si:ch211-71n6.4 – Carboxylic ester hydrolase in Danio rerio

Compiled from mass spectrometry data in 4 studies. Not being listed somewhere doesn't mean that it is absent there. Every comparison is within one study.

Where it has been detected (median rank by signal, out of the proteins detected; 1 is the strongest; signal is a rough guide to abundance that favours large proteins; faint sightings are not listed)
• embryo  no. 3300 of 7700 (1 study)
• liver  no. 3000 of 5200 (1 study)
• larval trunk  no. 3300 of 5700 (1 study)
• PAC2 cells  no. 3800 of 6400 (1 study)

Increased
• zebrafish PAC2 embryonic cell line cultured cells; day 28 (late stationary phase) vs day 4 (early exponential phase): 2.5-fold (n=3)
• zebrafish PAC2 embryonic cell line cultured cells; day 18 (early stationary phase) vs day 7 (mid-exponential phase): 2.1-fold (n=3)